== Galdieria sulphuraria secretome on maltose compared with glucose ==

Galdieria sulphuraria is a red microalga of hot acidic springs that can take up and use a wide range of sugars. Culture supernatants of strain SAG 108.79 grown on maltose were compared with those grown on glucose; maltose cultures were collected on day 4 and glucose cultures on day 3, each in exponential phase.

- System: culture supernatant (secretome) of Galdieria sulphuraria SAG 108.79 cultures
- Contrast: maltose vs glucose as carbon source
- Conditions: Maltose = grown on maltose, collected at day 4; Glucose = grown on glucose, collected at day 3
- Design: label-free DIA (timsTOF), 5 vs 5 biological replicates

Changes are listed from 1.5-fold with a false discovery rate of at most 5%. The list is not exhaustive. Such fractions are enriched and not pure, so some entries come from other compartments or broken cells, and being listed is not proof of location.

Of 1019 proteins compared, 144 were higher and 101 lower in “Maltose” than in “Glucose”.

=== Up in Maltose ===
gene name	accession	protein name	fold change	replicates agreeing	q
Gasu_32580	M2W0V8	MFS transporter, SP family, sugar:H+ symporter	11-fold	5/5	0.0002
SPT1	A1Z264	Sugar/H+ symporter	8.1-fold	5/5	0.0003
Gasu_42600	M2WW79	MFS transporter, SP family, sugar:H+ symporter	7.8-fold	5/5	0.0002
Gasu_23030	M2W3V0	Histone H1	6.6-fold	5/5	0.0002
Gasu_34840	M2XZL8	Formamidase	6.3-fold	5/5	0.0002
Gasu_27270	M2XIM0	Electron carrier/ oxidoreductase	5.8-fold	5/5	0.0002
Gasu_25530	M2Y2Y7	glucan 1,4-alpha-glucosidase	4.7-fold	5/5	0.004
Gasu_60980	M2XS58	Formate dehydrogenase	4.6-fold	5/5	0.0002
Gasu_25520	M2XJ88	glucan 1,4-alpha-glucosidase	4.4-fold	5/5	0.002
Gasu_01540	M2YA88	Uncharacterized protein	4.4-fold	5/5	0.0009
Gasu_42430	M2VY74	Cyclase family protein	4.1-fold	5/5	5e-05
Gasu_49310	M2WU91	Phosphoribosyltransferase	4.1-fold	5/5	0.002
Gasu_59660	M2XSM4	Histone H2B	3.8-fold	5/5	0.0007
Gasu_36540	M2VZY7	Histone H2B	3.8-fold	5/5	0.0007
Gasu_09280	M2W7R9	D-arabinitol 2-dehydrogenase [ribulose-forming]	3.8-fold	5/5	0.001
Gasu_11400	M2X5K2	Glutathione-independent formaldehyde dehydrogenase	3.8-fold	5/5	6e-05
Gasu_57830	M2XSZ4	MFS transporter, SP family, sugar:H+ symporter	3.8-fold	5/5	0.01
Gasu_11960	M2X4X4	Uncharacterized protein	3.7-fold	5/5	0.001
Gasu_48890	M2WUI0	BZIP domain-containing protein	3.6-fold	5/5	0.002
Gasu_04790	M2W959	Alcohol dehydrogenase (Zinc-containing)	3.6-fold	5/5	0.002
Gasu_24270	M2Y2W0	Heat shock factor binding protein 1 isoform 1	3.3-fold	5/5	0.001
Gasu_23410	M2Y3P6	Molecular chaperone DnaJ	3.3-fold	5/5	0.003
Gasu_31400	M2W1G1	MFS transporter, SP family, sugar:H+ symporter	3.3-fold	5/5	0.01
Gasu_63250	M2XRF7	Histone H2B	3.2-fold	5/5	0.001
Gasu_10240	M2Y6I1	CUE domain-containing protein	3.2-fold	5/5	0.0003
Gasu_30460	M2XHP4	Glutathione S-transferase 3, mitochondrial	3.2-fold	5/5	0.0003
Gasu_36870	M2XFK3	3-oxo-5-alpha-steroid 4-dehydrogenase 1	3.1-fold	5/5	0.01
Gasu_05340	M2W9A5	Chromatin target of PRMT1 protein C-terminal domain-containing protein	3.1-fold	5/5	0.02
cp12	Q2PC90	Small chloroplast protein	3.1-fold	5/5	0.007
Gasu_30180	M2Y187	NAD dependent epimerase/dehydratase family protein	3.1-fold	5/5	0.001
Gasu_34570	M2XZI5	LsmAD domain-containing protein	3.1-fold	5/5	0.004
Gasu_40810	M2WWK2	GRAM domain-containing protein	3-fold	5/5	0.001
Gasu_48390	M2XVT9	Nitrilase	2.9-fold	5/5	0.006
Gasu_23360	M2Y3P5	Uncharacterized protein	2.9-fold	5/5	0.01
Gasu_36530	M2WXY0	Histone H2A	2.8-fold	5/5	0.007
Gasu_50910	M2XBV9	Uncharacterized protein	2.8-fold	5/5	0.005
Gasu_13470	M2Y5Y5	40S ribosomal protein S14e	2.8-fold	5/5	0.002
Gasu_52410	M2XTZ5	Polysaccharide deacetylase	2.7-fold	5/5	0.009
Gasu_42440	M2XE14	Alcohol dehydrogenase (Zinc-containing)	2.7-fold	5/5	0.003
Gasu_47490	M2XVT8	Ubiquinol-cytochrome c reductase subunit 7	2.7-fold	5/5	0.003
Gasu_03180	M2Y9J5	Glycerol dehydrogenase	2.7-fold	5/5	0.002
Gasu_48450	M2VWC6	Peptide-methionine (R)-S-oxide reductase	2.7-fold	5/5	0.03
Gasu_11790	M2W6S8	Uncharacterized protein	2.7-fold	5/5	0.003
Gasu_18270	M2Y4N2	Nucleic acid binding protein	2.7-fold	5/5	0.006
Gasu_47430	M2XCS7	Succinate-semialdehyde dehydrogenase	2.6-fold	5/5	0.0007
Gasu_23250	M2X233	Glycine cleavage system H protein	2.6-fold	5/5	0.006
Gasu_25870	M2Y207	Uncharacterized protein	2.6-fold	5/5	0.03
Gasu_32870	M2Y062	methylmalonate-semialdehyde dehydrogenase (CoA acylating)	2.6-fold	5/5	0.0009
Gasu_41590	M2XEA9	Aldo/keto reductase	2.6-fold	5/5	0.003
Gasu_52100	M2XUZ4	AP180 N-terminal homology (ANTH) domain-containing protein	2.6-fold	5/5	0.006
Gasu_07710	M2X690	MARVEL domain-containing protein	2.5-fold	5/5	0.01
Gasu_36550	M2XFW6	Histone H4	2.5-fold	5/5	0.004
Gasu_03170	M2XRV6	Probable glycerol kinase	2.5-fold	5/5	0.008
Gasu_37140	M2XYS7	thioredoxin-dependent peroxiredoxin	2.4-fold	5/5	0.001
Gasu_32490	M2Y0I8	Charged multivesicular body protein 5	2.4-fold	5/5	0.04
Gasu_55260	M2XTW9	Phosphatidylethanolamine-binding family protein	2.4-fold	5/5	0.02
Gasu_17700	M2Y577	Cytochrome b5	2.4-fold	5/5	0.001
Gasu_61420	M2WQY2	60S ribosomal protein L18a	2.3-fold	5/5	0.004
Gasu_59640	M2X9B3	Histone H3	2.3-fold	5/5	0.005
Gasu_44060	M2XXA2	Double-stranded DNA-binding family protein	2.3-fold	5/5	0.003
Gasu_15790	M2Y5E0	Uncharacterized protein	2.2-fold	5/5	0.03
c501_101305g3.t1	D0VWT4	BAR protein	2.2-fold	5/5	0.002
Gasu_24500	M2Y3A9	Mitochondrial import inner membrane translocase subunit	2.2-fold	5/5	0.007
Gasu_37270	M2XFQ3	Eukaryotic translation initiation factor 2A	2.2-fold	5/5	0.009
Gasu_31460	M2Y0Q4	Selenium-binding protein	2.2-fold	5/5	0.005
Gasu_60660	M2WR59	5-oxopent-3-end-1,2,5-tricarboxylate decarboxylase	2.2-fold	5/5	0.02
Gasu_62010	M2XRT2	Aldehyde dehydrogenase (NAD+)	2.2-fold	5/5	0.004
Gasu_28750	M2WZZ1	RNA recognition motif (RRM)-containing protein	2.1-fold	5/5	0.003
Gasu_38940	M2VZC8	Isovaleryl-CoA dehydrogenase, mitochondrial	2.1-fold	5/5	0.02
Gasu_55210	M2XTV5	BAR domain-containing protein	2.1-fold	5/5	0.04
Gasu_07700	M2Y856	Putative acetate transporter	2.1-fold	5/5	0.01
Gasu_35130	M2XZW1	60S ribosomal protein L13e	2.1-fold	5/5	0.009
Gasu_27200	M2X0R2	glutathione transferase	2.1-fold	5/5	0.05
Gasu_46580	M2VX75	protein disulfide-isomerase	2.1-fold	5/5	0.02
Gasu_00100	M2XQW5	Small nuclear ribonucleoprotein Sm D2	2.1-fold	5/5	0.02
Gasu_25510	M2W3A1	Xylitol dehydrogenase	2.1-fold	5/5	0.007
Gasu_11980	M2XMV4	protein disulfide-isomerase	2.1-fold	5/5	0.02
Gasu_08750	M2W7K1	Soluble NSF attachment protein	2-fold	5/5	0.01
Gasu_49680	M2WUB9	Clathrin light chain	2-fold	5/5	0.005
Gasu_57700	M2VTX1	peptidylprolyl isomerase	2-fold	5/5	0.03
Gasu_21530	M2Y3T3	Trafficking protein particle complex subunit	2-fold	5/5	0.05
Gasu_17370	M2Y544	Eukaryotic translation initiation factor 5A	2-fold	5/5	0.007
Gasu_53020	M2VV42	Uncharacterized protein	2-fold	5/5	0.003
Gasu_45570	M2XWA9	alcohol dehydrogenase	2-fold	5/5	0.004
Gasu_06940	M2W8U1	60S ribosomal protein L23Ae	2-fold	5/5	0.004
Gasu_44960	M2WVJ3	Tyrosinase	2-fold	5/5	0.03
Gasu_65170	M2XQE7	Uncharacterized protein	2-fold	5/5	0.003
Gasu_41160	M2XY98	NADH dehydrogenase (Ubiquinone) 1 alpha subcomplex 6 isoform 1	2-fold	5/5	0.01
Gasu_09400	M2Y7S5	Heme binding protein	2-fold	5/5	0.009
Gasu_11670	M2Y6K8	Vesicle-associated membrane protein 7	2-fold	5/5	0.002
Gasu_28610	M2W2G2	Nucleoid-associated protein	2-fold	5/5	0.04
Gasu_46440	M2XCY8	VanW family protein	1.9-fold	5/5	0.01
Gasu_35500	M2W040	VHS domain-containing protein	1.9-fold	5/5	0.02
Gasu_32120	M2W174	Uncharacterized protein	1.9-fold	5/5	0.03
Gasu_60520	M2XRN0	Ubiquitin-conjugating enzyme E2	1.9-fold	5/5	0.03
Gasu_02170	M2WAF7	Salt tolerance protein 5-like protein	1.9-fold	5/5	0.01
Gasu_25800	M2W2R7	Serine hydroxymethyltransferase	1.9-fold	5/5	0.007
Gasu_03770	M2Y9Q5	dolichyl-phosphate beta-glucosyltransferase	1.9-fold	5/5	0.02
Gasu_17300	M2X3I5	Maleylacetoacetate isomerase	1.9-fold	5/5	0.01
Gasu_20060	M2W4V5	Thiopurine S-methyltransferase	1.9-fold	5/5	0.02
Gasu_38230	M2XYX3	Guanine nucleotide exchange family protein	1.8-fold	5/5	0.04
Gasu_12380	M2W6Y0	Pyrroline-5-carboxylate reductase	1.8-fold	5/5	0.04
Gasu_30630	M2W1S2	C2 domain-containing protein	1.8-fold	5/5	0.03
Gasu_07860	M2X6A0	Uncharacterized protein	1.8-fold	5/5	0.03
Gasu_52940	M2XAZ6	Syntaxin 1B/2/3 isoform 1	1.8-fold	5/5	0.005
Gasu_37790	M2XYK1	glutamine synthetase	1.8-fold	5/5	0.003
Gasu_21490	M2X275	phosphopyruvate hydratase	1.8-fold	5/5	0.007
Gasu_57260	M2VTS8	60S ribosomal protein L1e	1.8-fold	5/5	0.02
Gasu_50730	M2XBT5	U4/U6 small nuclear ribonucleoprotein SNU13	1.8-fold	5/5	0.02
Gasu_02640	M2Y8U1	GOLD domain-containing protein	1.8-fold	5/5	0.03
Gasu_37250	M2WXQ7	60S ribosomal protein L38e	1.8-fold	5/5	0.04
Gasu_17870	M2Y4X8	60S acidic ribosomal protein P0	1.8-fold	5/5	0.01
Gasu_12810	M2W722	Coatomer subunit delta	1.8-fold	5/5	0.02
Gasu_03700	M2XQT7	ATP-dependent Clp protease ATP-binding subunit ClpB	1.8-fold	5/5	0.03
Gasu_32030	M2Y0P0	Uncharacterized protein	1.7-fold	5/5	0.02
Gasu_37130	M2XFN2	Eukaryotic translation initiation factor 4C	1.7-fold	5/5	0.01
Gasu_13800	M2W6M2	Tubulin beta chain	1.7-fold	5/5	0.008
Gasu_18420	M2W512	Chloroplast ribosomal protein S21	1.7-fold	5/5	0.03
CcP01	A5JW30	Cytochrome c peroxidase	1.7-fold	5/5	0.01
Gasu_35850	M2WY87	14-3-3 protein-like protein	1.7-fold	5/5	0.008
Gasu_01460	M2WA60	F6I1.3 protein	1.7-fold	5/5	0.02
rbcS	P23756	Ribulose bisphosphate carboxylase small subunit	1.7-fold	5/5	0.03
Gasu_01190	M2WA29	Protein disulfide isomerase	1.7-fold	5/5	0.03
Gasu_30690	M2Y130	Peptidyl-prolyl cis-trans isomerase	1.7-fold	5/5	0.02
Gasu_31800	M2WZ64	Aspartate aminotransferase	1.6-fold	5/5	0.02
Gasu_57450	M2XT55	ADP-ribosylation factor	1.6-fold	5/5	0.02
Gasu_46430	M2VX40	Calmodulin isoform 1	1.6-fold	5/5	0.04
Gasu_35960	M2XG59	Sm domain-containing protein	1.6-fold	5/5	0.03
Gasu_12320	M2X502	Peptidyl-prolyl cis-trans isomerase	1.6-fold	5/5	0.04
Gasu_45860	M2XWX6	Uncharacterized protein	1.6-fold	5/5	0.03
Gasu_63700	M2XQR7	Fructose-bisphosphate aldolase	1.6-fold	5/5	0.02
Gasu_13870	M2W6M7	fructose-bisphosphatase	1.6-fold	5/5	0.01
Gasu_05610	M2W8E0	IMP dehydrogenase	1.6-fold	5/5	0.04
Gasu_33200	M2Y096	DNA binding protein	1.6-fold	5/5	0.03
apcB	P00319	Allophycocyanin beta chain	1.6-fold	5/5	0.01
Gasu_04650	M2X7A5	Glyceraldehyde-3-phosphate dehydrogenase	1.5-fold	5/5	0.01
Gasu_30660	M2Y1D8	Uncharacterized protein	1.5-fold	5/5	0.02
Gasu_29500	M2XI08	Ribosomal protein	1.5-fold	5/5	0.03
Gasu_47560	M2WUX8	ATP synthase subunit beta	1.5-fold	5/5	0.01
Gasu_28800	M2WZZ6	Trafficking protein particle complex subunit	1.5-fold	5/5	0.03
Gasu_44560	M2XX08	glycine hydroxymethyltransferase	1.5-fold	5/5	0.03

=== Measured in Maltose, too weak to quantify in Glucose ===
symbol	accession	protein	replicates detected
Gasu_42470	M2VY79	SEC14 cytosolic factor family protein / phosphoglyceride transfer family protein isoform 2	4/5
Gasu_39480	M2VZ28	DEAD-box family RNA-dependent helicase	5/5
Gasu_65890	M2VRM2	Sphingolipid delta-4 desaturase	5/5

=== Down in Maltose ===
symbol	accession	protein	fold change	replicates agreeing	q
Gasu_04500	M2Y8I4	Tyrosine aminotransferase	130-fold	3/3	1e-05
Gasu_43490	M2XXL8	Purple acid phosphatase	34-fold	5/5	6e-06
Gasu_23540	M2XJA6	MFS transporter, PHS family, inorganic phosphate transporter	14-fold	5/5	6e-06
Gasu_06690	M2X6X2	Acid phosphatase	14-fold	5/5	1e-05
Gasu_06950	M2XPZ3	30S ribosomal protein S5, chloroplastic	13-fold	3/3	0.002
Gasu_02360	M2WAH4	Beta-Ig-H3/fasciclin	7.6-fold	5/5	0.01
Gasu_54390	M2XTK4	Acid phosphatase	7.4-fold	5/5	4e-05
Gasu_56160	M2XT52	Acid phosphatase	6.1-fold	5/5	4e-05
tsf	P35019	Elongation factor Ts, chloroplastic	6-fold	5/5	0.02
Gasu_29970	M2XHJ6	Purple acid phosphatase	5.7-fold	5/5	0.0001
Gasu_01930	M2Y9W2	leucine--tRNA ligase	4.9-fold	5/5	0.007
Gasu_19250	M2Y3Z1	Kinesin-like protein	4.3-fold	4/4	0.002
Gasu_13460	M2XMI8	Aspartokinase	4.2-fold	5/5	0.01
Gasu_63270	M2WQF3	Arsenate reductase	3.7-fold	5/5	0.0003
Gasu_52260	M2XUB9	Nuclear transcription factor Y, gamma	3.7-fold	5/5	0.05
Gasu_21470	M2Y3D0	DUF885 domain-containing protein	3.6-fold	5/5	0.006
Gasu_52340	M2VV89	NmrA-like family domain-containing protein 1	3.5-fold	5/5	0.0002
Gasu_57000	M2XTC5	Nuclear cap-binding protein subunit 2	3.5-fold	5/5	0.003
Gasu_46670	M2XD28	Acid phosphatase	3.5-fold	5/5	0.003
LSM4	M2VUE0	U6 snRNA-associated Sm-like protein LSm4	3.5-fold	5/5	0.002
Gasu_60230	M2XSH1	5' nucleotidase family protein	3.2-fold	5/5	0.008
Gasu_50090	M2XUV1	inorganic diphosphatase	3.2-fold	5/5	0.02
Gasu_10420	M2Y734	MFS transporter, PHS family, inorganic phosphate transporter	3.1-fold	5/5	0.001
Gasu_18180	M2Y4C5	AP complex subunit beta	3-fold	5/5	0.007
Gasu_50860	M2XBV6	non-specific serine/threonine protein kinase	3-fold	5/5	0.004
Gasu_02470	M2Y8S4	CTP synthase	2.9-fold	5/5	0.004
Gasu_04600	M2Y954	monodehydroascorbate reductase (NADH)	2.8-fold	5/5	0.004
Gasu_51600	M2VVQ2	Protein phosphatase 2 (Formerly 2A), regulatory subunit B	2.8-fold	5/5	0.02
Gasu_28600	M2X0K2	EF-1-alpha-related GTP-binding protein	2.7-fold	2/2	0.03
Gasu_45440	M2XWT8	Bifunctional 6-phosphofructo-2-kinase / fructose-2,6-bisphosphatase	2.7-fold	5/5	0.01
Gasu_53920	M2XTR3	Oxysterol-binding protein-like protein	2.6-fold	5/5	0.01
Gasu_49780	M2WUC4	Nucleic acid binding protein	2.5-fold	5/5	0.004
Gasu_60580	M2X8Y6	Probable ATP-dependent transporter ycf16	2.5-fold	5/5	0.05
Gasu_15600	M2W6E8	Actin	2.5-fold	5/5	0.01
Gasu_22270	M2XK90	Eukaryotic translation initiation factor 3 subunit C	2.4-fold	3/3	0.03
Gasu_34210	M2W0T3	ADP/ATP translocase	2.4-fold	5/5	0.005
Gasu_25940	M2X0X3	Cell division control protein 42	2.4-fold	5/5	0.001
Gasu_08490	M2XPH2	sulfate adenylyltransferase	2.4-fold	4/4	0.01
Gasu_51770	M2VVE5	cysteine desulfurase	2.3-fold	3/3	0.009
Gasu_55030	M2XTG2	Serine-type peptidase (DEGP1)	2.3-fold	5/5	0.03
Gasu_51580	M2XV72	60S ribosomal protein L36	2.2-fold	5/5	0.003
apcE	P35911	Phycobiliprotein ApcE	2.2-fold	5/5	0.01
Gasu_54730	M2WSR3	Bifunctional aspartyl-tRNA(Asn) / glutamyl-tRNA (Gln) amidotransferase subunit A	2.2-fold	5/5	0.03
Gasu_35840	M2XZL1	N-carbamoyl-L-amino-acid hydrolase	2.2-fold	5/5	0.009
Gasu_08090	M2Y898	60S ribosomal protein L13A	2.2-fold	5/5	0.004
Gasu_58930	M2WRP2	Molecular chaperone DnaK	2.2-fold	5/5	0.01
Gasu_40370	M2XET2	Small ribosomal subunit protein uS3c	2.1-fold	5/5	0.03
Gasu_13240	M2Y691	Molecular chaperone DnaJ	2.1-fold	5/5	0.03
Gasu_36010	M2XG64	Propionyl-CoA carboxylase alpha chain	2.1-fold	4/4	0.03
Gasu_31730	M2Y0C3	Phosphatidylinositol transfer protein	2.1-fold	5/5	0.02
Gasu_05830	M2Y8J6	Isoamylase	2.1-fold	5/5	0.009
Gasu_46560	M2XWN8	COP-coated vesicle membrane protein p24	2-fold	5/5	0.03
Gasu_25120	M2Y2U0	X-Pro dipeptidase	2-fold	5/5	0.03
Gasu_35360	M2W027	Ribosomal protein L20 family protein	2-fold	5/5	0.004
Gasu_58830	M2XST7	DNA replication licensing factor MCM5	2-fold	4/4	0.05
Gasu_13120	M2XMF7	Succinate dehydrogenase [ubiquinone] flavoprotein subunit, mitochondrial	2-fold	5/5	0.01
Gasu_17830	M2Y4X3	Protochlorophyllide reductase	2-fold	5/5	0.03
Gasu_30020	M2Y0V7	Uncharacterized protein	2-fold	5/5	0.03
Gasu_13380	M2Y6A3	Carbamoyl phosphate synthase arginine-specific large chain, chloroplastic	2-fold	5/5	0.05
Gasu_26370	M2XIX2	phosphoenolpyruvate carboxylase	2-fold	5/5	0.05
Gasu_05530	M2Y7S8	Ammonium transporter	2-fold	5/5	0.01
Gasu_09380	M2XNY8	Aspartyl protease	1.9-fold	5/5	0.007
Gasu_15950	M2W5M9	DNA damage-binding protein 1 isoform 2	1.9-fold	5/5	0.03
Gasu_29680	M2W237	Acylamino-acid-releasing enzyme	1.9-fold	4/4	0.03
Gasu_00520	M2XR03	Oxidoreductase family protein	1.9-fold	5/5	0.03
Gasu_45280	M2WVM6	Trp repressor binding protein	1.8-fold	5/5	0.009
Gasu_01560	M2WA71	Peptidyl-prolyl cis-trans isomerase	1.8-fold	5/5	0.03
Gasu_24070	M2X1L7	Malic enzyme	1.8-fold	5/5	0.03
Gasu_22160	M2X2D7	Myo-inositol 2-dehydrogenase	1.8-fold	5/5	0.03
Gasu_24220	M2XJH9	Zn-dependent peptidase	1.8-fold	5/5	0.04
Gasu_17750	M2Y582	Mitochondrial carrier	1.8-fold	5/5	0.05
Gasu_38910	M2XYF4	rRNA 2'-O-methyltransferase fibrillarin	1.8-fold	5/5	0.02
Gasu_12870	M2XN45	Chaperonin GroEL	1.7-fold	5/5	0.006
Gasu_19930	M2Y4I4	Uncharacterized protein	1.7-fold	5/5	0.03
Gasu_49690	M2VWA2	60S ribosomal protein L44e	1.7-fold	5/5	0.03
Gasu_51920	M2VVG0	Sedoheptulose-1,7-bisphosphatase, chloroplastic	1.7-fold	5/5	0.02
Gasu_35040	M2WYH7	peptidylprolyl isomerase	1.7-fold	5/5	0.02
Gasu_04150	M2X742	Beta-amylase	1.7-fold	5/5	0.03
Gasu_44710	M2WVF7	ATP-dependent HslUV protease ATP-binding subunit HslU	1.7-fold	5/5	0.03
Gasu_24020	M2Y352	Ketopantoate reductase C-terminal domain-containing protein	1.7-fold	5/5	0.02
Gasu_52200	M2VVJ0	Obg-like ATPase 1	1.7-fold	5/5	0.03
Gasu_28660	M2XIG7	Mitochondrial ribosomal protein L27	1.7-fold	5/5	0.05
Gasu_39540	M2XF01	Large ribosomal subunit protein uL11m	1.7-fold	5/5	0.04
Gasu_38420	M2XYA3	Tubulin--tyrosine ligase	1.7-fold	5/5	0.02
Gasu_49700	M2XC82	50S ribosomal protein L2, chloroplastic	1.7-fold	5/5	0.04
Gasu_55920	M2WSG7	acetyl-CoA C-acetyltransferase	1.6-fold	5/5	0.03
Gasu_35930	M2XZM1	Mitochondrial carrier, phosphate carrier	1.6-fold	5/5	0.02
Gasu_37310	M2VZS8	Glutamate 5-kinase isoform 2	1.6-fold	5/5	0.03
Gasu_57270	M2X9Q8	Ribosomal protein L15	1.6-fold	5/5	0.03
Gasu_26260	M2Y2J6	LL-diaminopimelate aminotransferase	1.6-fold	5/5	0.04
Gasu_44110	M2XXA6	Cytochrome c oxidase subunit XVII assembly protein	1.6-fold	5/5	0.01
Gasu_14740	M2W641	Carbonyl reductase (NADPH)	1.6-fold	5/5	0.01
Gasu_59920	M2XSJ9	Mitochondrial Rho GTPase	1.6-fold	5/5	0.04
Gasu_33600	M2XGH2	GTP-binding protein	1.6-fold	5/5	0.03
Gasu_55950	M2XTR8	50S ribosomal protein L3, chloroplastic	1.5-fold	5/5	0.02
Gasu_11780	M2X4W0	Uncharacterized protein	1.5-fold	5/5	0.03
Gasu_30580	M2W1R7	Large ribosomal subunit protein mL53	1.5-fold	5/5	0.02
Gasu_12790	M2Y6Y2	Chaperonin GroEL	1.5-fold	5/5	0.02
Gasu_34860	M2WYF8	Probable ATP-dependent transporter ycf16	1.5-fold	5/5	0.04
Gasu_35030	M2XZV1	2-dehydropantoate 2-reductase	1.5-fold	5/5	0.05

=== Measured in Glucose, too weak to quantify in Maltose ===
gene name	accession	description	replicates detected
Gasu_32770	M2XGS3	MFS transporter, PHS family, inorganic phosphate transporter	5/5

Several sugar:H+ symporters and two glucan 1,4-alpha-glucosidases, which release glucose from maltose and longer alpha-glucans, are higher on maltose. Acid phosphatases, purple acid phosphatases and phosphate transporters are lower, suggesting the glucose cultures were more phosphate-limited, which may reflect their different growth rate and harvest day rather than the sugar itself. Histones are also generally higher on maltose, hinting at more cell lysis into the supernatant.